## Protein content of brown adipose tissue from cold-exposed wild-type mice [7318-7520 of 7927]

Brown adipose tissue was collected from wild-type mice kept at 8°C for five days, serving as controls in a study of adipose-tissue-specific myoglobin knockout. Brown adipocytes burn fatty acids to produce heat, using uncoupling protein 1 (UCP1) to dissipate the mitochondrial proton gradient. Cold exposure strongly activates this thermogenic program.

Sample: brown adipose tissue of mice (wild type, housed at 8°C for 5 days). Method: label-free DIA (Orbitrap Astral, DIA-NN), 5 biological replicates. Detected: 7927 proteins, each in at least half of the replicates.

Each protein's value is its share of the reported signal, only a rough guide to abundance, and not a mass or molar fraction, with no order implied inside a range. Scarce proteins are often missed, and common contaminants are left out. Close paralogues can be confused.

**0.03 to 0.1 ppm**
Abl2, Tyrosine-protein kinase ABL2
Ackr3, Atypical chemokine receptor 3
Actr5, Actin-related protein 5
Adat3, Probable inactive tRNA-specific adenosine deaminase-like protein 3
Adig, Adipogenin
Aga, N(4)-(beta-N-acetylglucosaminyl)-L-asparaginase
Agap2, Arf-GAP with GTPase, ANK repeat and PH domain-containing protein 2
Als2cl, ALS2 C-terminal-like protein
Arid2, AT-rich interactive domain-containing protein 2
Ark2n, Protein ARK2N
Arl14ep, ARL14 effector protein
Asb6, Ankyrin repeat and SOCS box protein 6
Atad2, ATPase family AAA domain-containing protein 2
Atn1, Atrophin-1
Atrn, Attractin
Bcl9l, B-cell CLL/lymphoma 9-like protein
Cadps, Calcium-dependent secretion activator 1
Cbx4, E3 SUMO-protein ligase CBX4
Ccdc117, Coiled-coil domain-containing protein 117
Ccdc141, Coiled-coil domain-containing protein 141
Ccdc86, Coiled-coil domain-containing protein 86
Cdk5rap1, Mitochondrial tRNA methylthiotransferase CDK5RAP1
Cep41, Centrosomal protein of 41 kDa
Cetn3, Centrin-3
Chd1l, Chromodomain-helicase-DNA-binding protein 1-like
Clcn5, H(+)/Cl(-) exchange transporter 5
Cldn15, Claudin-15
Coil, Coilin
Cyyr1, Cysteine and tyrosine-rich protein 1
Desi2, Deubiquitinase DESI2
Dgkq, Diacylglycerol kinase theta
Dop1a, Protein DOP1A
Dync2i2, Cytoplasmic dynein 2 intermediate chain 2
E2f4, Transcription factor E2F4
Ebag9, Receptor-binding cancer antigen expressed on SiSo cells
Eef1akmt4, EEF1A lysine methyltransferase 4
Ehmt1, Histone-lysine N-methyltransferase EHMT1
Eif1ad, Probable RNA-binding protein EIF1AD
Ercc8, DNA excision repair protein ERCC-8
Ets1, Protein C-ets-1
F7, Coagulation factor VII
Fastk, Fas-activated serine/threonine kinase
Fbxl17, F-box/LRR-repeat protein 17
Fcf1, rRNA-processing protein FCF1 homolog
Fez2, Fasciculation and elongation protein zeta-2
Fnip1, Folliculin-interacting protein 1
Foxj2, Forkhead box protein J2
Foxo1, Forkhead box protein O1
Galnt16, Polypeptide N-acetylgalactosaminyltransferase 16
Galnt4, Polypeptide N-acetylgalactosaminyltransferase 4
Gatc, Glutamyl-tRNA(Gln) amidotransferase subunit C, mitochondrial
Gorab, RAB6-interacting golgin
Gtpbp2, GTP-binding protein 2
Hmgcr, 3-hydroxy-3-methylglutaryl-coenzyme A reductase
Ift70b, Intraflagellar transport protein 70B
Il10rb, Interleukin-10 receptor subunit beta
Ilrun, Protein ILRUN
Ints14, Integrator complex subunit 14
Jmjd1c, Probable JmjC domain-containing histone demethylation protein 2C
Kansl3, KAT8 regulatory NSL complex subunit 3
Katnal1, Katanin p60 ATPase-containing subunit A-like 1
Kctd5, BTB/POZ domain-containing protein KCTD5
Kctd9, BTB/POZ domain-containing protein KCTD9
Kiaa0319l, Dyslexia-associated protein KIAA0319-like protein
Klf4, Krueppel-like factor 4
Kmt2e, Inactive histone-lysine N-methyltransferase 2E
Lix1l, LIX1-like protein
Lpar4, Lysophosphatidic acid receptor 4
Lpcat2, Lysophosphatidylcholine acyltransferase 2
Ltbp1, Latent-transforming growth factor beta-binding protein 1
Ly75, Lymphocyte antigen 75
Mak16, Protein MAK16 homolog
Mapkapk5, MAP kinase-activated protein kinase 5
Mark1, Serine/threonine-protein kinase MARK1
Med15, Mediator of RNA polymerase II transcription subunit 15
Med17, Mediator of RNA polymerase II transcription subunit 17
Mga, MAX gene-associated protein
Mlh1, DNA mismatch repair protein Mlh1
Mmadhc, Cobalamin trafficking protein CblD
Mmp19, Matrix metalloproteinase-19
Mnat1, CDK-activating kinase assembly factor MAT1
Morc4, MORC family CW-type zinc finger protein 4
Mphosph8, M-phase phosphoprotein 8
Mtss2, Protein MTSS 2
N4bp1, NEDD4-binding protein 1
Naa38, N-alpha-acetyltransferase 38, NatC auxiliary subunit
Nabp2, SOSS complex subunit B1
Nacc2, Nucleus accumbens-associated protein 2
Nek4, Serine/threonine-protein kinase Nek4
Nfkbib, NF-kappa-B inhibitor beta
Nfrkb, Nuclear factor related to kappa-B-binding protein
Nipa1, Magnesium transporter NIPA1
Nprl2, GATOR1 complex protein NPRL2
Nr2c1, Nuclear receptor subfamily 2 group C member 1
Nsmce3, Non-structural maintenance of chromosomes element 3 homolog
Oaf, Out at first protein homolog
Otub2, Ubiquitin thioesterase OTUB2
P01667, Ig kappa chain V-III region PC 6308
Pak1, Serine/threonine-protein kinase PAK 1
Pdcd2l, Programmed cell death protein 2-like
Pde10a, cAMP and cAMP-inhibited cGMP 3',5'-cyclic phosphodiesterase 10A
Phf6, PHD finger protein 6
Phrf1, PHD and RING finger domain-containing protein 1
Pias1, E3 SUMO-protein ligase PIAS1
Pick1, PRKCA-binding protein
Pigb, GPI alpha-1,2-mannosyltransferase 3
Polr1f, DNA-directed RNA polymerase I subunit RPA43
Ppara, Peroxisome proliferator-activated receptor alpha
Ppp1r3c, Protein phosphatase 1 regulatory subunit 3C
Prdm16, Histone-lysine N-methyltransferase PRDM16
Prg4, Proteoglycan 4
Prkd3, Serine/threonine-protein kinase D3
Prmt6, Protein arginine N-methyltransferase 6
Prpf18, Pre-mRNA-splicing factor 18
Psen2, Presenilin-2
Ptges3l, Putative protein PTGES3L
Ptp4a3, Protein tyrosine phosphatase type IVA 3
Pus7l, Pseudouridylate synthase PUS7L
Q5EBG8, Uncharacterized protein C1orf50 homolog
Rap1gap2, Rap1 GTPase-activating protein 2
Rbm12b2, RNA-binding protein 12B-B
Riok1, Serine/threonine-protein kinase RIO1
Riox1, Ribosomal oxygenase 1
Rnf216, E3 ubiquitin-protein ligase RNF216
Rnf26, E3 ubiquitin-protein ligase RNF26
Rpp38, Ribonuclease P protein subunit p38
Rpusd2, Pseudouridylate synthase RPUSD2
Rrp7a, Ribosomal RNA-processing protein 7 homolog A
Rrp8, Ribosomal RNA-processing protein 8
Rtp4, Receptor-transporting protein 4
Rxylt1, Ribitol-5-phosphate xylosyltransferase 1
Rybp, RING1 and YY1-binding protein
Sbspon, Somatomedin-B and thrombospondin type-1 domain-containing protein
Scap, Sterol regulatory element-binding protein cleavage-activating protein
Scarf2, Scavenger receptor class F member 2
Sec31b, Protein transport protein Sec31B
Selenom, Selenoprotein M
Sema4c, Semaphorin-4C
Sema6a, Semaphorin-6A
Sema6d, Semaphorin-6D
Senp1, Sentrin-specific protease 1
Senp8, Sentrin-specific protease 8
Sh2b3, SH2B adapter protein 3
Shfl, Shiftless antiviral inhibitor of ribosomal frameshifting protein homolog
Sike1, Suppressor of IKBKE 1
Sipa1l2, Signal-induced proliferation-associated 1-like protein 2
Skap2, Src kinase-associated phosphoprotein 2
Slc12a6, Solute carrier family 12 member 6
Slc22a5, Organic cation/carnitine transporter 2
Slc25a29, Mitochondrial basic amino acids transporter
Slc25a38, Mitochondrial glycine transporter
Slc39a10, Zinc transporter ZIP10
Smc5, Structural maintenance of chromosomes protein 5
Smg5, Nonsense-mediated mRNA decay factor SMG5
Smg6, Telomerase-binding protein EST1A
Snx29, Sorting nexin-29
Sp1, Transcription factor Sp1
Spsb2, SPRY domain-containing SOCS box protein 2
St3gal1, CMP-N-acetylneuraminate-beta-galactosamide-alpha-2,3-sialyltransferase 1
Sufu, Suppressor of fused homolog
Surf2, Surfeit locus protein 2
Taf10, Transcription initiation factor TFIID subunit 10
Taf9b, Transcription initiation factor TFIID subunit 9B
Tbc1d8, TBC1 domain family member 8
Tbx3, T-box transcription factor TBX3
Tcf4, Transcription factor 4
Tcp11l1, T-complex protein 11-like protein 1
Tdg, G/T mismatch-specific thymine DNA glycosylase
Ten1, CST complex subunit TEN1
Tgfbr1, TGF-beta receptor type-1
Tgs1, Trimethylguanosine synthase
Tiam1, Rho guanine nucleotide exchange factor TIAM1
Tmco4, Transmembrane and coiled-coil domain-containing protein 4
Tnfaip2, Tumor necrosis factor alpha-induced protein 2
Tnfrsf1a, Tumor necrosis factor receptor superfamily member 1A
Trip13, Pachytene checkpoint protein 2 homolog
Tsc22d1, TSC22 domain family protein 1
Ttc17, Tetratricopeptide repeat protein 17
Tubgcp5, Gamma-tubulin complex component 5
Tut1, Speckle targeted PIP5K1A-regulated poly(A) polymerase
Tyw3, tRNA wybutosine-synthesizing protein 3 homolog
Ube2b, Ubiquitin-conjugating enzyme E2 B
Ubr7, Putative E3 ubiquitin-protein ligase UBR7
Unc5b, Netrin receptor UNC5B
Usb1, U6 snRNA phosphodiesterase 1
Usf1, Upstream stimulatory factor 1
Usp12, Ubiquitin carboxyl-terminal hydrolase 12
Usp2, Ubiquitin carboxyl-terminal hydrolase 2
Vav2, Guanine nucleotide exchange factor VAV2
Vps37c, Vacuolar protein sorting-associated protein 37C
Wdr46, WD repeat-containing protein 46
Wdr54, WD repeat-containing protein 54
Wdr75, WD repeat-containing protein 75
Wdr83, WD repeat domain-containing protein 83
Whamm, WASP homolog-associated protein with actin, membranes and microtubules
Xirp1, Xin actin-binding repeat-containing protein 1
Xpa, DNA repair protein complementing XP-A cells homolog
Yju2, Splicing factor YJU2
Zbtb7a, Zinc finger and BTB domain-containing protein 7A
Zfp91, E3 ubiquitin-protein ligase ZFP91
Znf280c, Zinc finger protein 280C
Znf511, Zinc finger protein 511
Znf672, Zinc finger protein 672